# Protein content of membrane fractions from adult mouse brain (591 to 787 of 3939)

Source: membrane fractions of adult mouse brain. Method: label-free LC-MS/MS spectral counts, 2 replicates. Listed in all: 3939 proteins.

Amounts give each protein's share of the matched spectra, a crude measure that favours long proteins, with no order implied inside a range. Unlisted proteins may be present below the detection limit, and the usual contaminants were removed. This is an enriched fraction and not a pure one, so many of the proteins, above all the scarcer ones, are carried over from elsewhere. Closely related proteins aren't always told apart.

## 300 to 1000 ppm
Aars1 (Alanine--tRNA ligase, cytoplasmic); usual location: cytoplasm and nucleus
Abcb8 (Mitochondrial potassium channel ATP-binding subunit); usual location: mitochondrion
Abhd12 (Lysophosphatidylserine lipase ABHD12); usual location: endoplasmic reticulum and mitochondrion
Abhd16a (Phosphatidylserine lipase ABHD16A); usual location: membrane
Acaa2 (3-ketoacyl-CoA thiolase, mitochondrial); usual location: mitochondrion
Acadvl (Very long-chain specific acyl-CoA dehydrogenase, mitochondrial); usual location: mitochondrion
Acox1 (Peroxisomal acyl-coenzyme A oxidase 1); usual location: peroxisome
Actn4 (Alpha-actinin-4); usual location: nucleus and cytoplasm
ACTR2 (Actin-related protein 2); usual location: cytoplasm and cytoskeleton
Adcy2 (Adenylate cyclase type 2); usual location: membrane and cell membrane
Adcy8 (Adenylate cyclase type 8); usual location: cell membrane and basolateral cell membrane
Adgrb1 (Adhesion G protein-coupled receptor B1); usual location: cell membrane and cell projection
Adgrb3 (Adhesion G protein-coupled receptor B3); usual location: cell membrane
Adgrl1 (Adhesion G protein-coupled receptor L1); usual location: cell membrane and cell projection
Afdn (Afadin); usual location: cell junction and adherens junction
Ahcyl2 (Putative adenosylhomocysteinase 3); usual location: cytoplasm and microsome
Aldh7a1 (Alpha-aminoadipic semialdehyde dehydrogenase); usual location: cytoplasm and cytosol
Alg2 (Alpha-1,3/1,6-mannosyltransferase ALG2); usual location: endoplasmic reticulum
Apmap (Adipocyte plasma membrane-associated protein); usual location: membrane
Arfgef2 (Brefeldin A-inhibited guanine nucleotide-exchange protein 2); usual location: cytoplasm and membrane
Arhgap35 (Rho GTPase-activating protein 35); usual location: cytoplasm and cytoskeleton
Arpc2 (Actin-related protein 2/3 complex subunit 2); usual location: cytoplasm and cytoskeleton
Atp2a3 (Sarcoplasmic/endoplasmic reticulum calcium ATPase 3); usual location: endoplasmic reticulum and sarcoplasmic reticulum membrane
ATP6V1E1 (V-type proton ATPase subunit E 1); usual location: apical cell membrane and cytoplasmic vesicle
Atp8a2 (Phospholipid-transporting ATPase IB); usual location: membrane and Golgi
Bcas1 (Breast carcinoma-amplified sequence 1 homolog); usual location: cytoplasm
Btbd17 (BTB/POZ domain-containing protein 17); usual location: secreted
Cacnb4 (Voltage-dependent L-type calcium channel subunit beta-4)
Cacng8 (Voltage-dependent calcium channel gamma-8 subunit); usual location: cell membrane and postsynaptic density membrane
Ccdc88a (Girdin); usual location: cell membrane and cytoplasm
Cct6a (T-complex protein 1 subunit zeta); usual location: cytoplasm
Cds2 (Phosphatidate cytidylyltransferase 2); usual location: endoplasmic reticulum
Cend1 (Cell cycle exit and neuronal differentiation protein 1); usual location: membrane
Cnnm1 (Metal transporter CNNM1); usual location: cell membrane
Cnot1 (CCR4-NOT transcription complex subunit 1); usual location: cytoplasm and p-body
Cntnap4 (Contactin-associated protein-like 4); usual location: presynaptic cell membrane
Cox4i1 (Cytochrome c oxidase subunit 4 isoform 1, mitochondrial); usual location: mitochondrion
Cox5b (Cytochrome c oxidase subunit 5B, mitochondrial); usual location: mitochondrion
Cpe (Carboxypeptidase E); usual location: cytoplasmic vesicle and secretory vesicle
Cpt1a (Carnitine O-palmitoyltransferase 1, liver isoform); usual location: mitochondrion
Cspg5 (Chondroitin sulfate proteoglycan 5); usual location: cell membrane and synaptic cell membrane
Ctnna1 (Catenin alpha-1); usual location: cytoplasm and cytoskeleton
Cul3 (Cullin-3); usual location: nucleus and Golgi
Dctn2 (Dynactin subunit 2); usual location: cytoplasm and cytoskeleton
Ddb1 (DNA damage-binding protein 1); usual location: cytoplasm and nucleus
Ddx1 (ATP-dependent RNA helicase DDX1); usual location: nucleus and cytoplasm
Dhrs1 (Dehydrogenase/reductase SDR family member 1); usual location: endoplasmic reticulum
Dhx30 (ATP-dependent RNA helicase DHX30); usual location: cytoplasm and mitochondrion
Dlgap4 (Disks large-associated protein 4); usual location: membrane
Dnajc5 (DnaJ homolog subfamily C member 5); usual location: cytoplasm and cytosol
Dnajc6 (Auxilin); usual location: cytoplasmic vesicle and clathrin-coated vesicle
Dpysl5 (Dihydropyrimidinase-related protein 5); usual location: cytoplasm
Eef1a2 (Elongation factor 1-alpha 2); usual location: endoplasmic reticulum
Eef1g (Elongation factor 1-gamma)
Ehd1 (EH domain-containing protein 1); usual location: recycling endosome membrane and early endosome membrane
Eif4g3 (Eukaryotic translation initiation factor 4 gamma 3)
Endod1 (Endonuclease domain-containing 1 protein); usual location: secreted
Eps15 (Epidermal growth factor receptor substrate 15); usual location: cytoplasm and cell membrane
Esyt1 (Extended synaptotagmin-1); usual location: endoplasmic reticulum and cell membrane
Exoc1 (Exocyst complex component 1); usual location: midbody and midbody ring
Exoc3 (Exocyst complex component 3); usual location: cytoplasm and perinuclear region
Exoc6b (Exocyst complex component 6B)
Exoc7 (Exocyst complex component 7); usual location: cytoplasm and cytosol
Exog (Nuclease EXOG, mitochondrial); usual location: mitochondrion
Faah (Fatty-acid amide hydrolase 1); usual location: endoplasmic reticulum and Golgi
Fmnl2 (Formin-like protein 2)
Folh1 (Glutamate carboxypeptidase 2); usual location: cell membrane
Gaa (Lysosomal alpha-glucosidase); usual location: lysosome
Gabrg2 (Gamma-aminobutyric acid receptor subunit gamma-2); usual location: postsynaptic cell membrane and cell membrane
Gcn1 (Stalled ribosome sensor GCN1); usual location: cytoplasm
Gdi2 (Rab GDP dissociation inhibitor beta); usual location: cytoplasm and membrane
Git1 (ARF GTPase-activating protein GIT1); usual location: cytoplasm and presynapse
Got1 (Aspartate aminotransferase, cytoplasmic); usual location: cytoplasm
Gsn (Gelsolin); usual location: cytoplasm and cytoskeleton
Gucy1b1 (Guanylate cyclase soluble subunit beta-1); usual location: cytoplasm
Hbb-b1 (Hemoglobin subunit beta-1)
Hcn1 (Potassium/sodium hyperpolarization-activated cyclic nucleotide-gated channel 1); usual location: cell membrane
Hdlbp (Vigilin); usual location: cytoplasm and nucleus
Hexb (Beta-hexosaminidase subunit beta); usual location: lysosome and cytoplasmic vesicle
Htt (Huntingtin); usual location: cytoplasm and nucleus
Idh2 (Isocitrate dehydrogenase [NADP], mitochondrial); usual location: mitochondrion
Iqsec3 (IQ motif and SEC7 domain-containing protein 3); usual location: cytoplasm and postsynaptic density
Jup (Junction plakoglobin); usual location: cell junction and adherens junction
Kcnc3 (Voltage-gated potassium channel KCNC3); usual location: cell membrane and presynaptic cell membrane
Kcnd2 (A-type voltage-gated potassium channel KCND2); usual location: cell membrane and cell projection
Kcnj10 (ATP-sensitive inward rectifier potassium channel 10); usual location: membrane and basolateral cell membrane
Kctd16 (BTB/POZ domain-containing protein KCTD16); usual location: presynaptic cell membrane and postsynaptic cell membrane
Ldhb (L-lactate dehydrogenase B chain); usual location: cytoplasm and mitochondrion
Lgi3 (Leucine-rich repeat LGI family member 3); usual location: secreted and cytoplasmic vesicle
LINGO1 (Leucine-rich repeat and immunoglobulin-like domain-containing nogo receptor-interacting protein 1); usual location: cell membrane
Llgl1 (Lethal(2) giant larvae protein homolog 1); usual location: early endosome membrane and Golgi
Lmtk3 (Serine/threonine-protein kinase LMTK3); usual location: membrane and cell projection
Lrp1b (Low-density lipoprotein receptor-related protein 1B); usual location: membrane
Lrrc4b (Leucine-rich repeat-containing protein 4B); usual location: membrane and presynaptic cell membrane
Madd (MAP kinase-activating death domain protein); usual location: cell membrane and cytoplasm
Mccc2 (Methylcrotonoyl-CoA carboxylase beta chain, mitochondrial); usual location: mitochondrion
Mgst3 (Glutathione S-transferase 3, mitochondrial); usual location: mitochondrion
Mog (Myelin-oligodendrocyte glycoprotein); usual location: membrane
Mpp3 (MAGUK p55 subfamily member 3); usual location: apical cell membrane and cell membrane
Msn (Moesin); usual location: cell membrane and cytoplasm
Mtch1 (Mitochondrial carrier homolog 1); usual location: mitochondrion
Mtx2 (Metaxin-2); usual location: mitochondrion
Myo1b (Unconventional myosin-Ib)
Ncln (BOS complex subunit NCLN); usual location: endoplasmic reticulum
Ndrg2 (Protein NDRG2); usual location: cytoplasm and perinuclear region
Ndufa12 (NADH dehydrogenase [ubiquinone] 1 alpha subcomplex subunit 12); usual location: mitochondrion
Ndufa8 (NADH dehydrogenase [ubiquinone] 1 alpha subcomplex subunit 8); usual location: mitochondrion
Ndufb3 (NADH dehydrogenase [ubiquinone] 1 beta subcomplex subunit 3); usual location: mitochondrion
Ndufs3 (NADH dehydrogenase [ubiquinone] iron-sulfur protein 3, mitochondrial); usual location: mitochondrion
Ndufv2 (NADH dehydrogenase [ubiquinone] flavoprotein 2, mitochondrial); usual location: mitochondrion
Nherf1 (Na(+)/H(+) exchange regulatory cofactor NHE-RF1); usual location: cytoplasm and apical cell membrane
Nipsnap1 (Protein NipSnap homolog 1); usual location: mitochondrion
Nos1 (Nitric oxide synthase 1); usual location: cell membrane and sarcolemma
Nptxr (Neuronal pentraxin receptor); usual location: membrane
Nucb1 (Nucleobindin-1); usual location: Golgi and cytoplasm
Omg (Oligodendrocyte-myelin glycoprotein); usual location: cell membrane
Osbpl8 (Oxysterol-binding protein-related protein 8); usual location: endoplasmic reticulum and nucleus
PABPC1 (Polyadenylate-binding protein 1); usual location: cytoplasm and stress granule
Pck2 (Phosphoenolpyruvate carboxykinase [GTP], mitochondrial); usual location: mitochondrion
Pdia6 (Protein disulfide-isomerase A6); usual location: endoplasmic reticulum and cell membrane
Pgap1 (GPI inositol-deacylase); usual location: endoplasmic reticulum
Pgm1 (Phosphoglucomutase-1); usual location: cytoplasm
Phf24 (PHD finger protein 24)
Phgdh (D-3-phosphoglycerate dehydrogenase)
Picalm (Phosphatidylinositol-binding clathrin assembly protein); usual location: cell membrane and membrane
Pitpnm2 (Membrane-associated phosphatidylinositol transfer protein 2); usual location: endomembrane system and cytoplasm
Pitrm1 (Presequence protease, mitochondrial); usual location: mitochondrion
Plcl1 (Inactive phospholipase C-like protein 1); usual location: cytoplasm
Plppr4 (Phospholipid phosphatase-related protein type 4); usual location: postsynaptic density membrane
Ppia (Peptidyl-prolyl cis-trans isomerase A); usual location: cytoplasm and secreted
Ppp2r5e (Serine/threonine-protein phosphatase 2A 56 kDa regulatory subunit epsilon isoform); usual location: cytoplasm
Prdx1 (Peroxiredoxin-1); usual location: cytoplasm
Prex1 (Phosphatidylinositol 3,4,5-trisphosphate-dependent Rac exchanger 1 protein); usual location: cytoplasm and cytosol
Prex2 (Phosphatidylinositol 3,4,5-trisphosphate-dependent Rac exchanger 2 protein)
Prkar2a (cAMP-dependent protein kinase type II-alpha regulatory subunit); usual location: cytoplasm and cell membrane
Prkcb (Protein kinase C beta type); usual location: cytoplasm and nucleus
Prodh (Proline dehydrogenase 1, mitochondrial); usual location: mitochondrion
Psat1 (Phosphoserine aminotransferase)
Psmd1 (26S proteasome non-ATPase regulatory subunit 1)
Ptprf (Receptor-type tyrosine-protein phosphatase F); usual location: membrane
Ptprn2 (Receptor-type tyrosine-protein phosphatase N2); usual location: cytoplasmic vesicle and secretory vesicle membrane
Rab7a (Ras-related protein Rab-7a); usual location: cytoplasmic vesicle and phagosome membrane
Rcn2 (Reticulocalbin-2); usual location: endoplasmic reticulum
Rgs7 (Regulator of G-protein signaling 7); usual location: cytoplasm and cytosol
RHOA (Transforming protein RhoA); usual location: cell membrane and cytoplasm
RHOB (Rho-related GTP-binding protein RhoB); usual location: late endosome membrane and cell membrane
Robo2 (Roundabout homolog 2); usual location: membrane
Rpl3 (Large ribosomal subunit protein uL3); usual location: nucleus and nucleolus
Rpl6 (Large ribosomal subunit protein eL6); usual location: cytoplasm and cytosol
Rpl7 (Large ribosomal subunit protein uL30); usual location: cytoplasm
Rpl7a (Large ribosomal subunit protein eL8); usual location: cytoplasm
Rtcb (RNA-splicing ligase RtcB homolog); usual location: nucleus and cytoplasm
Scamp1 (Secretory carrier-associated membrane protein 1); usual location: Golgi and recycling endosome membrane
Sccpdh (Saccharopine dehydrogenase-like oxidoreductase)
Sec23a (Protein transport protein Sec23A); usual location: cytoplasmic vesicle and copii-coated vesicle membrane
Sel1l (Protein sel-1 homolog 1); usual location: endoplasmic reticulum
Septin2 (Septin-2); usual location: cytoplasm and cytoskeleton
SEPTIN3 (Neuronal-specific septin-3); usual location: cytoplasm and cytoskeleton
Sfxn1 (Sideroflexin-1); usual location: mitochondrion
Slc25a23 (Mitochondrial adenyl nucleotide antiporter SLC25A23); usual location: mitochondrion
Slc25a25 (Mitochondrial adenyl nucleotide antiporter SLC25A25); usual location: mitochondrion
Slc25a46 (Mitochondrial outer membrane protein SLC25A46); usual location: mitochondrion
Slc2a3 (Solute carrier family 2, facilitated glucose transporter member 3); usual location: cell membrane and perikaryon
Slc44a1 (Choline transporter-like protein 1); usual location: cell membrane and mitochondrion
Slc4a8 (Electroneutral sodium bicarbonate exchanger 1); usual location: cell membrane and apical cell membrane
Slc9a1 (Sodium/hydrogen exchanger 1); usual location: cell membrane and basolateral cell membrane
Sort1 (Sortilin); usual location: Golgi and endosome membrane
Sparcl1 (SPARC-like protein 1); usual location: secreted and extracellular space
Specc1 (Cytospin-B); usual location: nucleus and membrane
Src (Proto-oncogene tyrosine-protein kinase Src); usual location: cell membrane and mitochondrion
Strn (Striatin); usual location: cytoplasm and membrane
Stt3a (Dolichyl-diphosphooligosaccharide--protein glycosyltransferase subunit STT3A); usual location: endoplasmic reticulum
Stx12 (Syntaxin-12); usual location: endosome membrane and Golgi
Stx7 (Syntaxin-7); usual location: early endosome membrane
Syt12 (Synaptotagmin-12); usual location: cytoplasmic vesicle and secretory vesicle
Syt3 (Synaptotagmin-3); usual location: cell membrane and cytoplasmic vesicle
Tagln3 (Transgelin-3)
Tbc1d10b (TBC1 domain family member 10B); usual location: cytoplasm
Tecpr1 (Tectonin beta-propeller repeat-containing protein 1); usual location: cytoplasmic vesicle and autophagosome membrane
Tmem30a (Cell cycle control protein 50A); usual location: membrane and cell membrane
Tpi1 (Triosephosphate isomerase); usual location: cytoplasm
Trap1 (Heat shock protein 75 kDa, mitochondrial); usual location: mitochondrion
Trappc10 (Trafficking protein particle complex subunit 10); usual location: Golgi
Trappc9 (Trafficking protein particle complex subunit 9); usual location: Golgi and endoplasmic reticulum
Ttyh1 (Protein tweety homolog 1); usual location: cell membrane
Tuba1a (Tubulin alpha-1A chain); usual location: cytoplasm and cytoskeleton
TUBA4A (Tubulin alpha-4A chain); usual location: cytoplasm and cytoskeleton
TUBB4B (Tubulin beta-4B chain); usual location: cytoplasm and cytoskeleton
Ube2o ((E3-independent) E2 ubiquitin-conjugating enzyme UBE2O); usual location: cytoplasm and nucleus
Vapa (Vesicle-associated membrane protein-associated protein A); usual location: endoplasmic reticulum and cell membrane
Vat1 (Synaptic vesicle membrane protein VAT-1 homolog); usual location: cytoplasm and mitochondrion
Vcan (Versican core protein); usual location: secreted and extracellular space
Vcl (Vinculin); usual location: cell membrane and cell junction
Vps13c (Intermembrane lipid transfer protein VPS13C); usual location: mitochondrion and lipid droplet
Wdfy3 (WD repeat and FYVE domain-containing protein 3); usual location: nucleus and cytoplasm
Wdr1 (WD repeat-containing protein 1); usual location: cytoplasm and cytoskeleton
Ywhaz (14-3-3 protein zeta/delta); usual location: cytoplasm and melanosome